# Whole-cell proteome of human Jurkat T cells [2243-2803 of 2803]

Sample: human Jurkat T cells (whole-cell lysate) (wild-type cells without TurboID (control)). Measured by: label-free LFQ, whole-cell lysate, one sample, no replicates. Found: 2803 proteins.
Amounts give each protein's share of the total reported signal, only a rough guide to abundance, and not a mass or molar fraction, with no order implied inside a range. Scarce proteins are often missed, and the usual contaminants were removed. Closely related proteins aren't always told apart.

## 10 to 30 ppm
Symbol	Protein
AAAS	Aladin
ABCF3	ATP-binding cassette sub-family F member 3
ACADVL	Very long-chain specific acyl-CoA dehydrogenase, mitochondrial
ACAP2	Arf-GAP with coiled-coil, ANK repeat and PH domain-containing protein 2
ACSS1	Acetyl-coenzyme A synthetase 2-like, mitochondrial
AFG2B	ATPase family gene 2 protein homolog B
AGPS	Alkyldihydroxyacetonephosphate synthase, peroxisomal
AIFM1	Apoptosis-inducing factor 1, mitochondrial
AKT2	RAC-beta serine/threonine-protein kinase
ANAPC1	Anaphase-promoting complex subunit 1
ANKRD17	Ankyrin repeat domain-containing protein 17
ANKRD54	Ankyrin repeat domain-containing protein 54
ANXA4	Annexin A4
ANXA5	Annexin A5
AP3M1	AP-3 complex subunit mu-1
AP3S1	AP-3 complex subunit sigma-1
ARHGAP25	Rho GTPase-activating protein 25
ARHGAP4	Rho GTPase-activating protein 4
ARID1B	AT-rich interactive domain-containing protein 1B
ASS1	Argininosuccinate synthase
ATP5PD	ATP synthase peripheral stalk subunit d, mitochondrial
BABAM2	BRISC and BRCA1-A complex member 2
BDH2	Dehydrogenase/reductase SDR family member 6
BOD1L1	Biorientation of chromosomes in cell division protein 1-like 1
BPTF	Nucleosome-remodeling factor subunit BPTF
BRD1	Bromodomain-containing protein 1
BRD7	Bromodomain-containing protein 7
BROX	BRO1 domain-containing protein BROX
BUD13	BUD13 homolog
C19orf25	UPF0449 protein C19orf25
C2CD5	C2 domain-containing protein 5
CASP6	Caspase-6
CASP7	Caspase-7
CCNA2	Cyclin-A2
CCNH	Cyclin-H
CD247	T-cell surface glycoprotein CD3 zeta chain
CDC123	Translation initiation factor eIF2 assembly protein
CDCA2	Cell division cycle-associated protein 2
CENPH	Centromere protein H
CENPM	Centromere protein M
CHAC2	Glutathione-specific gamma-glutamylcyclotransferase 2
CHCHD3	MICOS complex subunit MIC19
CHD8	Chromodomain-helicase-DNA-binding protein 8
CHMP2A	Charged multivesicular body protein 2a
CHUK	Inhibitor of nuclear factor kappa-B kinase subunit alpha
CHURC1	Protein Churchill
CIT	Citron Rho-interacting kinase
CLPB	Mitochondrial disaggregase
CMSS1	Protein CMSS1
CNOT11	CCR4-NOT transcription complex subunit 11
CNOT7	CCR4-NOT transcription complex subunit 7
COASY	Bifunctional coenzyme A synthase
COMMD10	COMM domain-containing protein 10
COMMD9	COMM domain-containing protein 9
CRK	Adapter molecule crk
CSNK1A1	Casein kinase I isoform alpha
CSTF2T	Cleavage stimulation factor subunit 2 tau variant
CTDSPL2	CTD small phosphatase-like protein 2
CUL5	Cullin-5
CWC22	Pre-mRNA-splicing factor CWC22 homolog
CXorf38	Uncharacterized protein CXorf38
DCTD	Deoxycytidylate deaminase
DDX49	Probable ATP-dependent RNA helicase DDX49
DDX51	ATP-dependent RNA helicase DDX51
DECR1	2,4-dienoyl-CoA reductase [(3E)-enoyl-CoA-producing], mitochondrial
DFFB	DNA fragmentation factor subunit beta
DGKZ	Diacylglycerol kinase zeta
DIAPH2	Protein diaphanous homolog 2
DNMT3A	DNA (cytosine-5)-methyltransferase 3A
DPM1	Dolichol-phosphate mannosyltransferase subunit 1
DUSP12	Dual specificity protein phosphatase 12
EEFSEC	Selenocysteine-specific elongation factor
EIF2B5	Translation initiation factor eIF2B subunit epsilon
ELP3	Elongator complex protein 3
ELP5	Elongator complex protein 5
ENY2	Transcription and mRNA export factor ENY2
EP300	Histone acetyltransferase p300
ERP44	Endoplasmic reticulum resident protein 44
ESF1	ESF1 homolog
ESYT1	Extended synaptotagmin-1
EXOC4	Exocyst complex component 4
EXOC8	Exocyst complex component 8
EXOSC5	Exosome complex component RRP46
FAM114A2	Protein FAM114A2
FAM136A	Protein FAM136A
FBXO22	F-box only protein 22
FECH	Ferrochelatase, mitochondrial
FGD3	FYVE, RhoGEF and PH domain-containing protein 3
FIS1	Mitochondrial fission 1 protein
FMR1	Fragile X messenger ribonucleoprotein 1
GEMIN4	Gem-associated protein 4
GIMAP4	GTPase IMAP family member 4
GINS2	DNA replication complex GINS protein PSF2
GLA	Alpha-galactosidase A
GLYR1	Cytokine-like nuclear factor N-PAC
GMFB	Glia maturation factor beta
GMPPA	Mannose-1-phosphate guanylyltransferase regulatory subunit alpha
GNAI3	Guanine nucleotide-binding protein G(i) subunit alpha-3
GNL2	Nucleolar GTP-binding protein 2
GNS	N-acetylglucosamine-6-sulfatase
GOLGA3	Golgin subfamily A member 3
GOPC	Golgi-associated PDZ and coiled-coil motif-containing protein
GPN1	GPN-loop GTPase 1
GPN3	GPN-loop GTPase 3
GRAP	GRB2-related adapter protein
GRK3	G protein-coupled receptor kinase 3
GSS	Glutathione synthetase
GTPBP1	GTP-binding protein 1
HAUS4	HAUS augmin-like complex subunit 4
HAUS5	HAUS augmin-like complex subunit 5
HAUS8	HAUS augmin-like complex subunit 8
HDAC3	Histone deacetylase 3
HDHD5	Haloacid dehalogenase-like hydrolase domain-containing 5
HEATR3	HEAT repeat-containing protein 3
HIBCH	3-hydroxyisobutyryl-CoA hydrolase, mitochondrial
HIF1AN	Hypoxia-inducible factor 1-alpha inhibitor
HK1	Hexokinase-1
HMCES	Abasic site processing protein HMCES
HMGN5	High mobility group nucleosome-binding domain-containing protein 5
IAH1	Isoamyl acetate-hydrolyzing esterase 1 homolog
IARS2	Isoleucine--tRNA ligase, mitochondrial
IFT27	Intraflagellar transport protein 27 homolog
INTS1	Integrator complex subunit 1
INTS11	Integrator complex subunit 11
INTS2	Integrator complex subunit 2
INTS7	Integrator complex subunit 7
ITCH	E3 ubiquitin-protein ligase Itchy homolog
ITK	Tyrosine-protein kinase ITK/TSK
JMJD6	Bifunctional arginine demethylase and lysyl-hydroxylase JMJD6
KHDC4	KH homology domain-containing protein 4
KLHDC4	Kelch domain-containing protein 4
KNL1	Outer kinetochore KNL1 complex subunit KNL1
KPNA6/KPNA5	Importin subunit alpha-7
LARP4B	La-related protein 4B
LGALS3BP	Galectin-3-binding protein
LIMD1	LIM domain-containing protein 1
LRRFIP2	Leucine-rich repeat flightless-interacting protein 2
LSG1	Large subunit GTPase 1 homolog
MAP4K1	Mitogen-activated protein kinase kinase kinase kinase 1
MAP7D1	MAP7 domain-containing protein 1
MAPK9	Mitogen-activated protein kinase 9
MAPKAPK2	MAP kinase-activated protein kinase 2
MED12	Mediator of RNA polymerase II transcription subunit 12
MED15	Mediator of RNA polymerase II transcription subunit 15
MED19	Mediator of RNA polymerase II transcription subunit 19
MED23	Mediator of RNA polymerase II transcription subunit 23
MESD	LRP chaperone MESD
METTL1	tRNA (guanine-N(7)-)-methyltransferase
METTL16	RNA N(6)-adenosine-methyltransferase METTL16
MICAL1	[F-actin]-monooxygenase MICAL1
MIS18A	Protein Mis18-alpha
MLST8	Target of rapamycin complex subunit LST8
MND1	Meiotic nuclear division protein 1 homolog
MPHOSPH6	M-phase phosphoprotein 6
MPHOSPH8	M-phase phosphoprotein 8
MRGBP	MRG/MORF4L-binding protein
MRI1	Methylthioribose-1-phosphate isomerase
MRPS17	Small ribosomal subunit protein uS17m
MRPS18B	Small ribosomal subunit protein mS40
MRPS23	Small ribosomal subunit protein mS23
MRPS9	Small ribosomal subunit protein uS9m
MZT2A/MZT2B	Mitotic-spindle organizing protein 2A
NCAPH2	Condensin-2 complex subunit H2
NCBP2	Nuclear cap-binding protein subunit 2
NDUFA8	NADH dehydrogenase [ubiquinone] 1 alpha subcomplex subunit 8
NDUFV2	NADH dehydrogenase [ubiquinone] flavoprotein 2, mitochondrial
NEDD4	E3 ubiquitin-protein ligase NEDD4
NENF	Neudesin
NFKB2	Nuclear factor NF-kappa-B p100 subunit
NFKBIB	NF-kappa-B inhibitor beta
NIPSNAP2	Protein NipSnap homolog 2
NKRF	NF-kappa-B-repressing factor
NLE1	Notchless protein homolog 1
NMI	N-myc-interactor
NOMO2/NOMO3/NOMO1	BOS complex subunit NOMO2
NOP16	Nucleolar protein 16
NOP9	Nucleolar protein 9
NR2C2AP	Nuclear receptor 2C2-associated protein
NSL1	Kinetochore-associated protein NSL1 homolog
NSMCE3	Non-structural maintenance of chromosomes element 3 homolog
NSMCE4A	Non-structural maintenance of chromosomes element 4 homolog A
NSUN5	28S rRNA (cytosine-C(5))-methyltransferase
NT5C	5'(3')-deoxyribonucleotidase, cytosolic type
NUBP1	Cytosolic Fe-S cluster assembly factor NUBP1
NUDCD3	NudC domain-containing protein 3
NUP210	Nuclear pore membrane glycoprotein 210
NUP88	Nuclear pore complex protein Nup88
OAS3	2'-5'-oligoadenylate synthase 3
OBI1	ORC ubiquitin ligase 1
OGT	UDP-N-acetylglucosamine--peptide N-acetylglucosaminyltransferase 110 kDa subunit
OIP5	Protein Mis18-beta
ORC2	Origin recognition complex subunit 2
ORC3	Origin recognition complex subunit 3
ORC5	Origin recognition complex subunit 5
PAAF1	Proteasomal ATPase-associated factor 1
PARP10	Protein mono-ADP-ribosyltransferase PARP10
PASK	PAS domain-containing serine/threonine-protein kinase
PAXBP1	PAX3- and PAX7-binding protein 1
PAXX	Protein PAXX
PCIF1	mRNA (2'-O-methyladenosine-N(6)-)-methyltransferase
PCLAF	PCNA-associated factor
PDHA1	Pyruvate dehydrogenase E1 component subunit alpha, somatic form, mitochondrial
PDXK	Pyridoxal kinase
PEX19	Peroxisomal biogenesis factor 19
PGM2L1	Glucose 1,6-bisphosphate synthase
PIKFYVE	1-phosphatidylinositol 3-phosphate 5-kinase
PIP4K2B	Phosphatidylinositol 5-phosphate 4-kinase type-2 beta
PLEKHA1	Pleckstrin homology domain-containing family A member 1
PLK1	Serine/threonine-protein kinase PLK1
PMPCB	Mitochondrial-processing peptidase subunit beta
PNKP	Bifunctional polynucleotide phosphatase/kinase
POLD3	DNA polymerase delta subunit 3
POLR1E	DNA-directed RNA polymerase I subunit RPA49
POLR2D	DNA-directed RNA polymerase II subunit RPB4
POLR2M	DNA-directed RNA polymerase II subunit GRINL1A, isoforms 4/5
PPIL2	RING-type E3 ubiquitin-protein ligase PPIL2
PPIL4	Peptidyl-prolyl cis-trans isomerase-like 4
PPP1R10	Serine/threonine-protein phosphatase 1 regulatory subunit 10
PPP1R18	Phostensin
PPP3CC/PPP3CA	Serine/threonine-protein phosphatase 2B catalytic subunit gamma isoform
PPP3R1/DNAAF10	Calcineurin subunit B type 1
PRCP	Lysosomal Pro-X carboxypeptidase
PRKCQ	Protein kinase C theta type
PSME4	Proteasome activator complex subunit 4
PTP4A2/PTP4A1	Protein tyrosine phosphatase type IVA 2
PTPN23	Tyrosine-protein phosphatase non-receptor type 23
PUM2	Pumilio homolog 2
Q6ZSR9	Uncharacterized protein FLJ45252
QNG1	Queuosine 5'-phosphate N-glycosylase/hydrolase
RABGAP1	Rab GTPase-activating protein 1
RABGAP1L	Rab GTPase-activating protein 1-like
RABGGTB	Geranylgeranyl transferase type-2 subunit beta
RABL6	Rab-like protein 6
RASA2	Ras GTPase-activating protein 2
RBBP5	Retinoblastoma-binding protein 5
RBBP6	E3 ubiquitin-protein ligase RBBP6
RBBP9	Serine hydrolase RBBP9
RBM19	Probable RNA-binding protein 19
RBM27	RNA-binding protein 27
RBM7	RNA-binding protein 7
RCL1	RNA 3'-terminal phosphate cyclase-like protein
REXO2	Oligoribonuclease, mitochondrial
RGPD3/RGPD4/RGPD1/…	RanBP2-like and GRIP domain-containing protein 3
RHEB	GTP-binding protein Rheb
RIMOC1	RAB7A-interacting MON1-CCZ1 complex subunit 1
RING1	E3 ubiquitin-protein ligase RING1
RIOK1	Serine/threonine-protein kinase RIO1
RMND5A	E3 ubiquitin-protein transferase RMND5A
RNF114	E3 ubiquitin-protein ligase RNF114
RNF181	E3 ubiquitin-protein ligase RNF181
RPN2	Dolichyl-diphosphooligosaccharide--protein glycosyltransferase subunit 2
RPS10-NUDT3	Small ribosomal subunit protein eS10
RPTOR	Regulatory-associated protein of mTOR
RRP15	RRP15-like protein
RRP7A	Ribosomal RNA-processing protein 7 homolog A
RRP8	Ribosomal RNA-processing protein 8
RSBN1	Lysine-specific demethylase 9
RUFY1	RUN and FYVE domain-containing protein 1
SAMD9	Sterile alpha motif domain-containing protein 9
SCAMP2	Secretory carrier-associated membrane protein 2
SCRN1	Secernin-1
SCYL1	N-terminal kinase-like protein
SDAD1	Protein SDA1 homolog
SDCBP	Syntenin-1
SEC22B	Vesicle-trafficking protein SEC22b
SEC24A	Protein transport protein Sec24A
SEC61G	Protein transport protein Sec61 subunit gamma
SELENOF	Selenoprotein F
SETD3	Actin-histidine N-methyltransferase
SFSWAP	Splicing factor, suppressor of white-apricot homolog
SH3GLB1	Endophilin-B1
SHPK	Sedoheptulokinase
SKA3	Spindle and kinetochore-associated protein 3
SLFN11/SLFN13	Schlafen family member 11
SLX9	Ribosome biogenesis protein SLX9 homolog
SMAD4	Mothers against decapentaplegic homolog 4
SMC5	Structural maintenance of chromosomes protein 5
SNAP29	Synaptosomal-associated protein 29
SNIP1	Smad nuclear-interacting protein 1
SNX8	Sorting nexin-8
SPC25	Kinetochore protein Spc25
SPR	Sepiapterin reductase
SSBP1	Single-stranded DNA-binding protein, mitochondrial
SSH2	Protein phosphatase Slingshot homolog 2
SSR4	Translocon-associated protein subunit delta
SSU72	RNA polymerase II subunit A C-terminal domain phosphatase SSU72
STAT2	Signal transducer and activator of transcription 2
STRIP1/STRIP2	Striatin-interacting protein 1
STRN	Striatin
STUB1	E3 ubiquitin-protein ligase CHIP
SURF6	Surfeit locus protein 6
TAF6	Transcription initiation factor TFIID subunit 6
TARBP1	tRNA (guanosine(18)-2'-O)-methyltransferase TARBP1
TDP2	Tyrosyl-DNA phosphodiesterase 2
TIPIN	TIMELESS-interacting protein
TM9SF2	Transmembrane 9 superfamily member 2
TMED9	Transmembrane emp24 domain-containing protein 9
TMOD2	Tropomodulin-2
TRAPPC1	Trafficking protein particle complex subunit 1
TRMT2A	tRNA (uracil-5-)-methyltransferase homolog A
TRMT61A	tRNA (adenine(58)-N(1))-methyltransferase catalytic subunit TRMT61A
TTF1	Transcription termination factor 1
TTI1	TELO2-interacting protein 1 homolog
TUBA4A	Tubulin alpha-4A chain
TUBGCP4	Gamma-tubulin complex component 4
UBASH3B	Ubiquitin-associated and SH3 domain-containing protein B
UBE2G1	Ubiquitin-conjugating enzyme E2 G1
UBE4A	Ubiquitin conjugation factor E4 A
UBE4B	Ubiquitin conjugation factor E4 B
UBR1	E3 ubiquitin-protein ligase UBR1
URB2	Unhealthy ribosome biogenesis protein 2 homolog
URI1	Unconventional prefoldin RPB5 interactor 1
USP15	Ubiquitin carboxyl-terminal hydrolase 15
USP16	Ubiquitin carboxyl-terminal hydrolase 16
USP22	Ubiquitin carboxyl-terminal hydrolase 22
UTP15	U3 small nucleolar RNA-associated protein 15 homolog
VAMP7	Vesicle-associated membrane protein 7
VPS11	Vacuolar protein sorting-associated protein 11 homolog
VPS33B	Vacuolar protein sorting-associated protein 33B
VPS45	Vacuolar protein sorting-associated protein 45
VPS51	Vacuolar protein sorting-associated protein 51 homolog
VRK3	Serine/threonine-protein kinase VRK3
WASHC2C/WASHC2A	WASH complex subunit 2C
WDR48	WD repeat-containing protein 48
WDR54	WD repeat-containing protein 54
WDR6	tRNA (34-2'-O)-methyltransferase regulator WDR6
WDR76	WD repeat-containing protein 76
WIPI2	WD repeat domain phosphoinositide-interacting protein 2
WNK1	Serine/threonine-protein kinase WNK1
XRN1	5'-3' exoribonuclease 1
ZC3H7A	Zinc finger CCCH domain-containing protein 7A
ZCCHC3	Zinc finger CCHC domain-containing protein 3
ZGPAT	Zinc finger CCCH-type with G patch domain-containing protein
ZNG1C/ZNG1A/ZNG1B/…	Zinc-regulated GTPase metalloprotein activator 1C

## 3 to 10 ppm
Gene name	Protein name
ABR	Active breakpoint cluster region-related protein
ACADS	Short-chain specific acyl-CoA dehydrogenase, mitochondrial
ADAM10	Disintegrin and metalloproteinase domain-containing protein 10
ALDH18A1	Delta-1-pyrroline-5-carboxylate synthase
ALDH5A1	Succinate-semialdehyde dehydrogenase, mitochondrial
ANAPC4	Anaphase-promoting complex subunit 4
ANAPC5	Anaphase-promoting complex subunit 5
ANKMY2	Ankyrin repeat and MYND domain-containing protein 2
ARB2A	Cotranscriptional regulator ARB2A
ARL8B	ADP-ribosylation factor-like protein 8B
ASCC1	Activating signal cointegrator 1 complex subunit 1
ATE1	Arginyl-tRNA--protein transferase 1
ATF2	Cyclic AMP-dependent transcription factor ATF-2
ATG7	Ubiquitin-like modifier-activating enzyme ATG7
ATRX	Transcriptional regulator ATRX
BAG3	BAG family molecular chaperone regulator 3
BNIP2/ATCAY	BCL2/adenovirus E1B 19 kDa protein-interacting protein 2
BRD9	Bromodomain-containing protein 9
BUB1B	Mitotic checkpoint serine/threonine-protein kinase BUB1 beta
CALCOCO2	Calcium-binding and coiled-coil domain-containing protein 2
CASKIN2	Caskin-2
CCND3	G1/S-specific cyclin-D3
CCNL2	Cyclin-L2
CHD1L	Chromodomain-helicase-DNA-binding protein 1-like
CHID1	Chitinase domain-containing protein 1
CLK3	Dual specificity protein kinase CLK3
CNOT6L	CCR4-NOT transcription complex subunit 6-like
CPOX	Oxygen-dependent coproporphyrinogen-III oxidase, mitochondrial
CPVL	Probable serine carboxypeptidase CPVL
CRBN	Protein cereblon
CYB5R3	NADH-cytochrome b5 reductase 3
DCAF16	DDB1- and CUL4-associated factor 16
DCP2	m7GpppN-mRNA hydrolase
DDX31	ATP-dependent DNA helicase DDX31
DHX40	Probable ATP-dependent RNA helicase DHX40
DIP2B	Disco-interacting protein 2 homolog B
EAF1	ELL-associated factor 1
ECPAS	Proteasome adapter and scaffold protein ECM29
EIF4ENIF1	Eukaryotic translation initiation factor 4E transporter
EP400	E1A-binding protein p400
ERGIC1	Endoplasmic reticulum-Golgi intermediate compartment protein 1
ESS2	Splicing factor ESS-2 homolog
EXOC2	Exocyst complex component 2
FADS2	Acyl-CoA 6-desaturase
FAM169A	Soluble lamin-associated protein of 75 kDa
FAM91A1	Protein FAM91A1
FBXO7	F-box only protein 7
FIBP	Acidic fibroblast growth factor intracellular-binding protein
FKBP15	FK506-binding protein 15
FNTB	Protein farnesyltransferase subunit beta
FOCAD	Focadhesin
FSD1	Fibronectin type III and SPRY domain-containing protein 1
FYTTD1	UAP56-interacting factor
GCAT	2-amino-3-ketobutyrate coenzyme A ligase, mitochondrial
GEMIN6	Gem-associated protein 6
GEMIN7	Gem-associated protein 7
GLMN	Glomulin
GSTM2	Glutathione S-transferase Mu 2
GSTZ1	Maleylacetoacetate isomerase
HAUS7	HAUS augmin-like complex subunit 7
HECTD1	E3 ubiquitin-protein ligase HECTD1
HMG20A	High mobility group protein 20A
HMGN1	Non-histone chromosomal protein HMG-14
HS1BP3	HCLS1-binding protein 3
IFI35	Interferon-induced 35 kDa protein
IMP4	U3 small nucleolar ribonucleoprotein protein IMP4
INPP5K	Inositol polyphosphate 5-phosphatase K
INTS14	Integrator complex subunit 14
INTS4	Integrator complex subunit 4
INTS5	Integrator complex subunit 5
INTS6	Integrator complex subunit 6
IREB2	Iron-responsive element-binding protein 2
ISOC2	Isochorismatase domain-containing protein 2
KANSL3	KAT8 regulatory NSL complex subunit 3
KIF18B	Kinesin-like protein KIF18B
KIF23	Kinesin-like protein KIF23
KIF3A	Kinesin-like protein KIF3A
KIN	DNA/RNA-binding protein KIN17
KPTN	KICSTOR complex protein kaptin
LAMTOR1	Ragulator complex protein LAMTOR1
LIN9	Protein lin-9 homolog
LMO7	LIM domain only protein 7
LRRC20	Leucine-rich repeat-containing protein 20
MAP2K3	Dual specificity mitogen-activated protein kinase kinase 3
MASTL	Serine/threonine-protein kinase greatwall
MEAF6	Chromatin modification-related protein MEAF6
MED14	Mediator of RNA polymerase II transcription subunit 14
MED24	Mediator of RNA polymerase II transcription subunit 24
METAP2	Methionine aminopeptidase 2
METTL13	eEF1A lysine and N-terminal methyltransferase
MICALL1	MICAL-like protein 1
MLH1	DNA mismatch repair protein Mlh1
MLLT1	Protein ENL
MRPS34	Small ribosomal subunit protein mS34
MSTO1	Protein misato homolog 1
MTA3	Metastasis-associated protein MTA3
MTHFD1L	Monofunctional C1-tetrahydrofolate synthase, mitochondrial
MTOR	Serine/threonine-protein kinase mTOR
MYD88	Myeloid differentiation primary response protein MyD88
NAA40	N-alpha-acetyltransferase 40
NAF1	H/ACA ribonucleoprotein complex non-core subunit NAF1
NBAS	NBAS subunit of NRZ tethering complex
NCDN	Neurochondrin
NDUFA12	NADH dehydrogenase [ubiquinone] 1 alpha subcomplex subunit 12
NDUFA9	NADH dehydrogenase [ubiquinone] 1 alpha subcomplex subunit 9, mitochondrial
NIPBL	Nipped-B-like protein
NIPSNAP3A/NIPSNAP3B	Protein NipSnap homolog 3A
NLN	Neurolysin, mitochondrial
NMD3	60S ribosomal export protein NMD3
NMRAL1	NmrA-like family domain-containing protein 1
NOP53	Ribosome biogenesis protein NOP53
NRDE2	Nuclear exosome regulator NRDE2
NSA2	Ribosome biogenesis protein NSA2 homolog
NSDHL	Sterol-4-alpha-carboxylate 3-dehydrogenase, decarboxylating
NSMAF	Protein FAN
NTHL1	Endonuclease III-like protein 1
NUDT15	Nucleotide triphosphate diphosphatase NUDT15
NUDT4	Diphosphoinositol polyphosphate phosphohydrolase 2
NUP42	Nucleoporin NUP42
NXN	Nucleoredoxin
PAK4	Serine/threonine-protein kinase PAK 4
PARP14	Protein mono-ADP-ribosyltransferase PARP14
PATZ1	POZ-, AT hook-, and zinc finger-containing protein 1
PCYT2	Ethanolamine-phosphate cytidylyltransferase
PDCD2L	Programmed cell death protein 2-like
PDLIM2	PDZ and LIM domain protein 2
PDLIM5	PDZ and LIM domain protein 5
PDLIM7	PDZ and LIM domain protein 7
PECAM1	Platelet endothelial cell adhesion molecule
PEX5	Peroxisomal targeting signal 1 receptor
PIAS1/PIAS2	E3 SUMO-protein ligase PIAS1
PITRM1	Presequence protease, mitochondrial
PJA2	E3 ubiquitin-protein ligase Praja-2
POLR1B	DNA-directed RNA polymerase I subunit RPA2
POLR3A	DNA-directed RNA polymerase III subunit RPC1
POLR3D	DNA-directed RNA polymerase III subunit RPC4
POLR3F	DNA-directed RNA polymerase III subunit RPC6
PPFIA1	Liprin-alpha-1
PPIF	Peptidyl-prolyl cis-trans isomerase F, mitochondrial
PPIP5K2	Inositol hexakisphosphate and diphosphoinositol-pentakisphosphate kinase 2
PPP2R5A	Serine/threonine-protein phosphatase 2A 56 kDa regulatory subunit alpha isoform
PPP4R3B	Serine/threonine-protein phosphatase 4 regulatory subunit 3B
PPP6R2	Serine/threonine-protein phosphatase 6 regulatory subunit 2
PRCC	Proline-rich protein PRCC
PREPL	Prolyl endopeptidase-like
PRMT3	Protein arginine N-methyltransferase 3
PRPF18	Pre-mRNA-splicing factor 18
QDPR	Dihydropteridine reductase
RAB3GAP1	Rab3 GTPase-activating protein catalytic subunit
RAB3GAP2	Rab3 GTPase-activating protein non-catalytic subunit
RALGAPB	Ral GTPase-activating protein subunit beta
RCCD1	RCC1 domain-containing protein 1
RMC1	Regulator of MON1-CCZ1 complex
RNASET2	Ribonuclease T2
RP2	Protein XRP2
RPF2	Ribosome production factor 2 homolog
RPP38	Ribonuclease P protein subunit p38
RPS6KA1	Ribosomal protein S6 kinase alpha-1
RWDD4	RWD domain-containing protein 4
SAP130	Histone deacetylase complex subunit SAP130
SCRIB	Protein scribble homolog
SCYL2	SCY1-like protein 2
SERPINB2	Plasminogen activator inhibitor 2
SH3GLB2	Endophilin-B2
SHC1	SHC-transforming protein 1
SHFL	Shiftless antiviral inhibitor of ribosomal frameshifting protein
SIRT6	NAD-dependent protein deacylase sirtuin-6
SKP2	S-phase kinase-associated protein 2
SLC1A5	Neutral amino acid transporter B(0)
SLC25A5/SLC25A6	ADP/ATP translocase 2
SLFN5	Schlafen family member 5
SMYD5	Protein-lysine N-trimethyltransferase SMYD5
SPAG5	Sperm-associated antigen 5
SRA1	Steroid receptor RNA activator 1
SRGAP2C/SRGAP2/SRGAP2B	SLIT-ROBO Rho GTPase-activating protein 2C
STAT6	Signal transducer and activator of transcription 6
STK38L	Serine/threonine-protein kinase 38-like
STRN4	Striatin-4
STXBP3	Syntaxin-binding protein 3
TACC1	Transforming acidic coiled-coil-containing protein 1
TAF9B/TAF9	Transcription initiation factor TFIID subunit 9B
TATDN1	Deoxyribonuclease TATDN1
TBC1D10B	TBC1 domain family member 10B
TEX10	Testis-expressed protein 10
TEX30	Testis-expressed protein 30
TFCP2	Alpha-globin transcription factor CP2
TGS1	Trimethylguanosine synthase
THAP11	THAP domain-containing protein 11
THAP12	52 kDa repressor of the inhibitor of the protein kinase
TM9SF3	Transmembrane 9 superfamily member 3
TM9SF4	Transmembrane 9 superfamily member 4
TNRC6C/TNRC6A	Trinucleotide repeat-containing gene 6C protein
TOP3A	DNA topoisomerase 3-alpha
TOPBP1	DNA topoisomerase 2-binding protein 1
TRAPPC2B/TRAPPC2	Trafficking protein particle complex subunit 2B
TRAPPC2L	Trafficking protein particle complex subunit 2-like protein
TRPT1	tRNA 2'-phosphotransferase 1
TSC2	Tuberin
TTI2	TELO2-interacting protein 2
TWF1	Twinfilin-1
UBE2E2/UBE2E3/UBE2E1	Ubiquitin-conjugating enzyme E2 E2
UBE2G2	Ubiquitin-conjugating enzyme E2 G2
UBL7	Ubiquitin-like protein 7
UBXN6	UBX domain-containing protein 6
UCKL1	Uridine-cytidine kinase-like 1
UHRF2	E3 ubiquitin-protein ligase UHRF2
UQCRC1	Cytochrome b-c1 complex subunit 1, mitochondrial
USP13	Ubiquitin carboxyl-terminal hydrolase 13
USP48	Ubiquitin carboxyl-terminal hydrolase 48
UTP25	U3 small nucleolar RNA-associated protein 25 homolog
VPS16	Vacuolar protein sorting-associated protein 16 homolog
VPS18	Vacuolar protein sorting-associated protein 18 homolog
VPS39	Vam6/Vps39-like protein
WASHC5	WASH complex subunit 5
WIPF1	WAS/WASL-interacting protein family member 1
YARS2	Tyrosine--tRNA ligase, mitochondrial
ZBTB8OS	Protein archease
ZNF281	Zinc finger protein 281

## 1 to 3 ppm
Gene	Protein
ABCD3	ATP-binding cassette sub-family D member 3
DNAJC10	DnaJ homolog subfamily C member 10
HERC2	E3 ubiquitin-protein ligase HERC2
HERC5	E3 ISG15--protein ligase HERC5
OGA	Protein O-GlcNAcase
PACS1	Phosphofurin acidic cluster sorting protein 1
PPP4R1	Serine/threonine-protein phosphatase 4 regulatory subunit 1
SPTLC2	Serine palmitoyltransferase 2
UBASH3A	Ubiquitin-associated and SH3 domain-containing protein A